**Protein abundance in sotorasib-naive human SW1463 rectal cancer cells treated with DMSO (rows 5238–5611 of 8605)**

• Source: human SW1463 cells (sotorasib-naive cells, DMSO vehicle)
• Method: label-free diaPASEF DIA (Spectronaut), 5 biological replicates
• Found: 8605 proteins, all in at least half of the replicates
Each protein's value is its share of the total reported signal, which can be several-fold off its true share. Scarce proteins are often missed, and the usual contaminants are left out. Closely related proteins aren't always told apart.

gene	protein_name	share (ppm)
RDH10	Retinol dehydrogenase 10	18
RABEP2	Rab GTPase-binding effector protein 2	18
METTL16	RNA N(6)-adenosine-methyltransferase METTL16	18
DCP1B	mRNA-decapping enzyme 1B	18
FOXJ3	Forkhead box protein J3	18
FBXO4	F-box only protein 4	18
TAF6L	TAF6-like RNA polymerase II p300/CBP-associated factor-associated factor 65 kDa subunit 6L	18
RAD9A	Cell cycle checkpoint control protein RAD9A	18
TRIM41	E3 ubiquitin-protein ligase TRIM41	18
PANK3	Pantothenate kinase 3	18
AFG2A	ATPase family gene 2 protein homolog A	18
TK1	Thymidine kinase, cytosolic	18
UBR1	E3 ubiquitin-protein ligase UBR1	18
GSTCD	Glutathione S-transferase C-terminal domain-containing protein	18
MAPRE3	Microtubule-associated protein RP/EB family member 3	18
HOOK2	Protein Hook homolog 2	18
CLDN1	Claudin-1	18
E2F4	Transcription factor E2F4	18
RGS10	Regulator of G-protein signaling 10	18
GPCPD1	Glycerophosphocholine phosphodiesterase GPCPD1	18
TXNL4B	Thioredoxin-like protein 4B	18
TMTC3	Protein O-mannosyl-transferase TMTC3	18
UBE2R2	Ubiquitin-conjugating enzyme E2 R2	18
NDUFAF6	NADH dehydrogenase (ubiquinone) complex I, assembly factor 6	18
MAP2K7	Dual specificity mitogen-activated protein kinase kinase 7	18
PPP4R1	Serine/threonine-protein phosphatase 4 regulatory subunit 1	18
PUM2	Pumilio homolog 2	18
SEC61A2	Protein transport protein Sec61 subunit alpha isoform 2	18
FAM20B	Glycosaminoglycan xylosylkinase	18
PXK	PX domain-containing protein kinase-like protein	18
B4GALT4	Beta-1,4-galactosyltransferase 4	18
CIAO2B	Cytosolic iron-sulfur assembly component 2B	18
ABCC4	ATP-binding cassette sub-family C member 4	18
PCM1	Pericentriolar material 1	18
ELF3	ETS-related transcription factor Elf-3	18
NCOA4	Nuclear receptor coactivator 4	18
CTSS	Cathepsin S	18
ARHGAP5	Rho GTPase-activating protein 5	18
BPHL	Serine hydrolase BPHL	18
PANK2	Pantothenate kinase 2, mitochondrial	18
ORMDL2	ORM1-like protein 2	18
ATG2B	Autophagy-related protein 2 homolog B	18
RICTOR	Rapamycin-insensitive companion of mTOR	18
PPP4R3B	Serine/threonine-protein phosphatase 4 regulatory subunit 3B	18
MADD	MAP kinase-activating death domain protein	18
MICOS10	MICOS complex subunit MIC10	18
UQCRH	Cytochrome b-c1 complex subunit 6, mitochondrial	18
CHAF1A	Chromatin assembly factor 1 subunit A	18
LRR1	Leucine-rich repeat protein 1	18
EMSY	BRCA2-interacting transcriptional repressor EMSY	18
GPR180	Integral membrane protein GPR180	18
WDR73	Integrator complex assembly factor WDR73	18
MPHOSPH6	M-phase phosphoprotein 6	18
FAM118B	Protein FAM118B	18
LAMA5	Laminin subunit alpha-5	18
SLC30A6	Zinc transporter 6	18
MEP1A	Meprin A subunit alpha	18
SLC16A10	Monocarboxylate transporter 10	18
TAF10	Transcription initiation factor TFIID subunit 10	18
TMPPE	Transmembrane protein with metallophosphoesterase domain	18
SFT2D3	Vesicle transport protein SFT2C	18
SRPK2	SRSF protein kinase 2	18
DENND11	DENN domain-containing protein 11	18
TBC1D13	TBC1 domain family member 13	18
SH3KBP1	SH3 domain-containing kinase-binding protein 1	18
WIPI2	WD repeat domain phosphoinositide-interacting protein 2	18
HAUS5	HAUS augmin-like complex subunit 5	18
GEMIN2	Gem-associated protein 2	18
VPS37B	Vacuolar protein sorting-associated protein 37B	18
LYRM2	LYR motif-containing protein 2	18
P3H1	Prolyl 3-hydroxylase 1	18
THTPA	Thiamine-triphosphatase	18
CRAT	Carnitine O-acetyltransferase	18
PERP	p53 apoptosis effector related to PMP-22	18
PXMP4	Peroxisomal membrane protein 4	18
FSAF1	40S small subunit processome assembly factor 1	18
HDGFL3	Hepatoma-derived growth factor-related protein 3	18
TBC1D1	TBC1 domain family member 1	18
FBXW11	F-box/WD repeat-containing protein 11	18
ZNF593	Zinc finger protein 593	18
KIF20A	Kinesin-like protein KIF20A	18
DNAJC21	DnaJ homolog subfamily C member 21	18
ALG13	ALG13 UDP-N-acetylglucosaminyltransferase subunit	18
SLC12A4	Solute carrier family 12 member 4	18
OSBP2	Oxysterol-binding protein 2	18
PCDH1	Protocadherin-1	18
MAPKAPK2	MAP kinase-activated protein kinase 2	18
MTX3	Metaxin-3	18
MAPK9	Mitogen-activated protein kinase 9	18
RIOK3	Serine/threonine-protein kinase RIO3	18
AURKA	Aurora kinase A	18
DGKZ	Diacylglycerol kinase zeta	18
NEBL	Nebulette	18
PTGES	Prostaglandin E synthase	18
FRA10AC1	Protein FRA10AC1	18
PCF11	Pre-mRNA cleavage complex 2 protein Pcf11	18
ZNHIT2	Zinc finger HIT domain-containing protein 2	17
MT-ND5	NADH-ubiquinone oxidoreductase chain 5	17
RGPD1/RGPD2	RANBP2-like and GRIP domain-containing protein 1	17
RAB19	Ras-related protein Rab-19	17
NSD2	Histone-lysine N-methyltransferase NSD2	17
STK35	Serine/threonine-protein kinase 35	17
CDC42SE2	CDC42 small effector protein 2	17
F8A1	40-kDa huntingtin-associated protein	17
GPATCH4	G patch domain-containing protein 4	17
CDK6	Cyclin-dependent kinase 6	17
ADPGK	ADP-dependent glucokinase	17
SDHC	Succinate dehydrogenase cytochrome b560 subunit, mitochondrial	17
MAP2K4	Dual specificity mitogen-activated protein kinase kinase 4	17
TOM1L2	TOM1-like protein 2	17
SLC25A36	Solute carrier family 25 member 36	17
CDS1	Phosphatidate cytidylyltransferase 1	17
INTS14	Integrator complex subunit 14	17
ZFYVE1	Zinc finger FYVE domain-containing protein 1	17
SLC35F2	Solute carrier family 35 member F2	17
TNRC18	Trinucleotide repeat-containing gene 18 protein	17
CASZ1	Zinc finger protein castor homolog 1	17
GAN	Gigaxonin	17
DOCK11	Dedicator of cytokinesis protein 11	17
NBEAL1	Neurobeachin-like protein 1	17
NAF1	H/ACA ribonucleoprotein complex non-core subunit NAF1	17
NHERF2	Na(+)/H(+) exchange regulatory cofactor NHE-RF2	17
ITPKA	Inositol-trisphosphate 3-kinase A	17
EXOG	Nuclease EXOG, mitochondrial	17
TMEM186	Transmembrane protein 186	17
C6orf132	Uncharacterized protein C6orf132	17
COA1	Cytochrome c oxidase assembly factor 1 homolog	17
RIOK2	Serine/threonine-protein kinase RIO2	17
DOCK5	Dedicator of cytokinesis protein 5	17
POLE4	DNA polymerase epsilon subunit 4	17
PHF3	PHD finger protein 3	17
MED11	Mediator of RNA polymerase II transcription subunit 11	17
MYPN	Myopalladin	17
CLMN	Calmin	17
ACTR5	Actin-related protein 5	17
GNPTG	N-acetylglucosamine-1-phosphotransferase subunit gamma	17
SLC11A2	Natural resistance-associated macrophage protein 2	17
MICU1	Calcium uptake protein 1, mitochondrial	17
PNISR	Arginine/serine-rich protein PNISR	17
STARD5	StAR-related lipid transfer protein 5	17
MPP7	MAGUK p55 subfamily member 7	17
PLPP6	Polyisoprenoid diphosphate/phosphate phosphohydrolase PLPP6	17
GGA1	ADP-ribosylation factor-binding protein GGA1	17
PHRF1	PHD and RING finger domain-containing protein 1	17
THAP11	THAP domain-containing protein 11	17
PPP1R13L	RelA-associated inhibitor	17
VPS39	Vam6/Vps39-like protein	17
B3GALT6	Beta-1,3-galactosyltransferase 6	17
TWNK	Twinkle mtDNA helicase	17
GDE1	Glycerophosphodiester phosphodiesterase 1	17
TAF5L	TAF5-like RNA polymerase II p300/CBP-associated factor-associated factor 65 kDa subunit 5L	17
CASP2	Caspase-2	17
STX10	Syntaxin-10	17
SYNRG	Synergin gamma	17
CCDC50	Coiled-coil domain-containing protein 50	17
TACC1	Transforming acidic coiled-coil-containing protein 1	17
MSL1	Male-specific lethal 1 homolog	17
GOLM2	Protein GOLM2	17
HDAC8	Histone deacetylase 8	17
SULT2B1	Sulfotransferase 2B1	17
MAOB	Amine oxidase [flavin-containing] B	17
PPP1R13B	Protein phosphatase 1 regulatory subunit 13B	17
SLC25A46	Mitochondrial outer membrane protein SLC25A46	17
WRAP73	WD repeat containing, antisense to TP73	17
YBEY	Endoribonuclease YbeY	17
CNPY3	Protein canopy homolog 3	17
ITFG2	KICSTOR complex protein ITFG2	17
CASKIN2	Caskin-2	17
TUT1	Speckle targeted PIP5K1A-regulated poly(A) polymerase	17
NAT1	Arylamine N-acetyltransferase 1	17
MOB3B	MOB kinase activator 3B	17
PARP14	Protein mono-ADP-ribosyltransferase PARP14	17
RUNX1	Runt-related transcription factor 1	17
NPC2	NPC intracellular cholesterol transporter 2	17
WDR5B	WD repeat-containing protein 5B	17
ZNF511-PRAP1	ZNF511-PRAP1 readthrough	17
KRTCAP3	Keratinocyte-associated protein 3	17
AIG1	Androgen-induced gene 1 protein	17
SETD2	Histone-lysine N-methyltransferase SETD2	17
PICK1	PRKCA-binding protein	17
ANAPC10	Anaphase-promoting complex subunit 10	17
DPY19L4	Probable C-mannosyltransferase DPY19L4	17
SCOC	Short coiled-coil protein	17
AAMDC	Mth938 domain-containing protein	17
JUNB	Transcription factor JunB	17
CHST13	Carbohydrate sulfotransferase 13	17
RREB1	Ras-responsive element-binding protein 1	17
PLAAT3	Phospholipase A and acyltransferase 3	17
SNAP23	Synaptosomal-associated protein 23	17
VTI1A	Vesicle transport through interaction with t-SNAREs homolog 1A	17
RHOB	Rho-related GTP-binding protein RhoB	17
AFF4	AF4/FMR2 family member 4	17
EDEM3	ER degradation-enhancing alpha-mannosidase-like protein 3	17
B3GNT8	UDP-GlcNAc:betaGal beta-1,3-N-acetylglucosaminyltransferase 8	17
TRAPPC6A	Trafficking protein particle complex subunit 6A	17
HECTD4	HECT domain E3 ubiquitin protein ligase 4	17
DLG5	Disks large homolog 5	17
CIT	Citron Rho-interacting kinase	17
PI4KA	Phosphatidylinositol 4-kinase alpha	17
ADAM17	Disintegrin and metalloproteinase domain-containing protein 17	17
KLHL7	Kelch-like protein 7	17
NUMBL	Numb-like protein	17
B4GALT7	Beta-1,4-galactosyltransferase 7	17
SGF29	SAGA-associated factor 29	17
PHACTR4	Phosphatase and actin regulator 4	17
RFK	Riboflavin kinase	17
QSOX1	Sulfhydryl oxidase 1	17
FIZ1	Flt3-interacting zinc finger protein 1	17
TAB3	TGF-beta-activated kinase 1 and MAP3K7-binding protein 3	17
WDR41	WD repeat-containing protein 41	17
UACA	Uveal autoantigen with coiled-coil domains and ankyrin repeats	17
ADSS1	Adenylosuccinate synthetase isozyme 1	17
TRIP4	Activating signal cointegrator 1	17
SEPHS2	Selenide, water dikinase 2	17
SETD1A	Histone-lysine N-methyltransferase SETD1A	17
NHEJ1	Non-homologous end joining factor 1	17
B4GALT5	Beta-1,4-galactosyltransferase 5	17
C6orf47	Uncharacterized protein C6orf47	17
KDM5C	Lysine-specific demethylase 5C	17
MTMR14	Phosphatidylinositol-3,5-bisphosphate 3-phosphatase MTMR14	17
TCF25	Ribosome quality control complex subunit TCF25	17
NOSTRIN	Nostrin	16
BLOC1S5	Biogenesis of lysosome-related organelles complex 1 subunit 5	16
CHMP6	Charged multivesicular body protein 6	16
PIK3C2B	Phosphatidylinositol 4-phosphate 3-kinase C2 domain-containing subunit beta	16
SH2D4A	SH2 domain-containing protein 4A	16
TGFBI	Transforming growth factor-beta-induced protein ig-h3	16
GNG10	Guanine nucleotide-binding protein G(I)/G(S)/G(O) subunit gamma-10	16
FBXO38	F-box only protein 38	16
EOGT	EGF domain-specific O-linked N-acetylglucosamine transferase	16
DNAH11	Dynein axonemal heavy chain 11	16
ZFP91	E3 ubiquitin-protein ligase ZFP91	16
GINS4	DNA replication complex GINS protein SLD5	16
CEP170B	Centrosomal protein of 170 kDa protein B	16
UBAC1	Ubiquitin-associated domain-containing protein 1	16
TGFBR2	TGF-beta receptor type-2	16
TOR1B	Torsin-1B	16
BSPRY	B box and SPRY domain-containing protein	16
ACSF2	Medium-chain acyl-CoA ligase ACSF2, mitochondrial	16
AP1S2	AP-1 complex subunit sigma-2	16
SAAL1	Protein SAAL1	16
ECD	Protein ecdysoneless homolog	16
ZBTB8OS	Protein archease	16
MFSD5	Molybdate-anion transporter	16
FBP1	Fructose-1,6-bisphosphatase 1	16
TANC1	Protein TANC1	16
GXYLT1	Glucoside xylosyltransferase 1	16
ORC1	Origin recognition complex subunit 1	16
MICAL2	[F-actin]-monooxygenase MICAL2	16
MICAL3	[F-actin]-monooxygenase MICAL3	16
NR2C2	Nuclear receptor subfamily 2 group C member 2	16
EHD2	EH domain-containing protein 2	16
TNPO2	Transportin-2	16
PPARGC1B	Peroxisome proliferator-activated receptor gamma coactivator 1-beta	16
C1orf52	UPF0690 protein C1orf52	16
COL1A2	Collagen alpha-2(I) chain	16
IDNK	Probable gluconokinase	16
BEND3	BEN domain-containing protein 3	16
PPFIA3	Liprin-alpha-3	16
CDX2	Homeobox protein CDX-2	16
BIRC2	Baculoviral IAP repeat containing 2	16
RAB23	Ras-related protein Rab-23	16
DAG1	Dystroglycan 1	16
LRRC8E	Volume-regulated anion channel subunit LRRC8E	16
NEDD8-MDP1	NEDD8-MDP1 readthrough	16
MYEF2	Myelin expression factor 2	16
GMIP	GEM-interacting protein	16
PLCD3	1-phosphatidylinositol 4,5-bisphosphate phosphodiesterase delta-3	16
CENATAC	Centrosomal AT-AC splicing factor	16
GRAMD4	GRAM domain-containing protein 4	16
YPEL5	Protein yippee-like 5	16
TAF1	Transcription initiation factor TFIID subunit 1	16
SLC31A1	High affinity copper uptake protein 1	16
TAF8	Transcription initiation factor TFIID subunit 8	16
MUC1	Mucin-1	16
TEX2	Testis-expressed protein 2	16
SNX11	Sorting nexin-11	16
EPN3	Epsin-3	16
NKAP	NF-kappa-B-activating protein	16
KMT2A	Histone-lysine N-methyltransferase 2A	16
GSPT2	Eukaryotic peptide chain release factor GTP-binding subunit ERF3B	16
SDC4	Syndecan-4	16
MTFR1	Mitochondrial fission regulator 1	16
NUBP1	Cytosolic Fe-S cluster assembly factor NUBP1	16
SPAG1	Sperm-associated antigen 1	16
TEP1	Telomerase protein component 1	16
NPAT	Protein NPAT	16
ACSM2B	Acyl-coenzyme A synthetase ACSM2B, mitochondrial	16
GTF2H1	General transcription factor IIH subunit 1	16
HIRIP3	HIRA-interacting protein 3	16
CAMLG	Guided entry of tail-anchored proteins factor CAMLG	16
IQSEC2	IQ motif and SEC7 domain-containing protein 2	16
GTPBP8	GTP-binding protein 8	16
FBXW9	F-box/WD repeat-containing protein 9	16
FN3K	Fructosamine-3-kinase	16
CBLL1	E3 ubiquitin-protein ligase Hakai	16
TMEM35B	Transmembrane protein 35B	16
CLTCL1	Clathrin heavy chain 2	16
KIAA1143	Uncharacterized protein KIAA1143	16
ADAT1	tRNA-specific adenosine deaminase 1	16
ADARB1	Double-stranded RNA-specific editase 1	16
GPX1	Glutathione peroxidase 1	16
TAF4	Transcription initiation factor TFIID subunit 4	16
AP1S3	AP-1 complex subunit sigma-3	16
QNG1	Queuosine 5'-phosphate N-glycosylase/hydrolase	16
GPAT3	Glycerol-3-phosphate acyltransferase 3	16
ANAPC2	Anaphase-promoting complex subunit 2	16
TUT7	Terminal uridylyltransferase 7	16
CCNY	Cyclin-Y	16
MYO5C	Unconventional myosin-Vc	16
MON1A	Vacuolar fusion protein MON1 homolog A	16
ARSA	Arylsulfatase A	16
PEX7	Peroxisomal targeting signal 2 receptor	16
STEEP1	STING ER exit protein	16
ZC3HAV1L	Zinc finger CCCH-type antiviral protein 1-like	16
LGALS9	Galectin-9	16
MMP14	Matrix metalloproteinase-14	16
CEP43	Centrosomal protein 43	16
CENPF	Centromere protein F	16
DSCC1	Sister chromatid cohesion protein DCC1	16
BOD1	Biorientation of chromosomes in cell division protein 1	16
SDCBP2	Syntenin-2	16
DCTN6	Dynactin subunit 6	16
SWAP70	Switch-associated protein 70	16
MCTP2	Multiple C2 and transmembrane domain-containing protein 2	16
PPP3R1	Calcineurin subunit B type 1	16
FAM83B	Protein FAM83B	16
ZNF451	E3 SUMO-protein ligase ZNF451	16
OTUD7B	OTU domain-containing protein 7B	16
TIMM17A	Mitochondrial import inner membrane translocase subunit Tim17-A	16
KDM4A	Lysine-specific demethylase 4A	16
HEXIM2	Protein HEXIM2	16
TTC39A	Tetratricopeptide repeat protein 39A	16
PTPRJ	Receptor-type tyrosine-protein phosphatase eta	16
FHIP2A	FHF complex subunit HOOK interacting protein 2A	16
TRAPPC8	Trafficking protein particle complex subunit 8	16
TBPL1	TATA box-binding protein-like 1	16
ATP5MF	ATP synthase F(0) complex subunit f, mitochondrial	16
MTMR2	Phosphatidylinositol-3,5-bisphosphate 3-phosphatase MTMR2	16
DCAF4	DDB1- and CUL4-associated factor 4	16
PPP2R2D	Serine/threonine-protein phosphatase 2A 55 kDa regulatory subunit B delta isoform	16
PADI2	Protein-arginine deiminase type-2	16
EGLN1	Egl nine homolog 1	16
GLMP	Glycosylated lysosomal membrane protein	16
KCMF1	E3 ubiquitin-protein ligase KCMF1	16
RCE1	CAAX prenyl protease 2	16
MCEE	Methylmalonyl-CoA epimerase, mitochondrial	16
ZNF574	Zinc finger protein 574	16
EHF	ETS homologous factor	15
ZGPAT	Zinc finger CCCH-type with G patch domain-containing protein	15
GOLGA7B	Golgin subfamily A member 7B	15
URGCP	Up-regulator of cell proliferation	15
FLVCR1	Choline/ethanolamine transporter FLVCR1	15
CACUL1	CDK2-associated and cullin domain-containing protein 1	15
MRPL52	Large ribosomal subunit protein mL52	15
TRMT10A	tRNA methyltransferase 10 homolog A	15
EDEM2	ER degradation-enhancing alpha-mannosidase-like protein 2	15
CASP7	Caspase-7	15
PIP4P2	Type 2 phosphatidylinositol 4,5-bisphosphate 4-phosphatase	15
DNTTIP1	Deoxynucleotidyltransferase terminal-interacting protein 1	15
SIPA1L3	Signal-induced proliferation-associated 1-like protein 3	15
NAGA	Alpha-N-acetylgalactosaminidase	15
FAM83D	Protein FAM83D	15
UTP23	rRNA-processing protein UTP23 homolog	15
KCTD5	BTB/POZ domain-containing protein KCTD5	15
SCPEP1	Retinoid-inducible serine carboxypeptidase	15
SERINC1	Serine incorporator 1	15
IKBKB	Inhibitor of nuclear factor kappa-B kinase subunit beta	15
CUTC	Copper homeostasis protein cutC homolog	15
HIP1	Huntingtin-interacting protein 1	15
GPR107	Protein GPR107	15
CGREF1	Cell growth regulator with EF hand domain protein 1	15
VRK2	Serine/threonine-protein kinase VRK2	15
MED28	Mediator of RNA polymerase II transcription subunit 28	15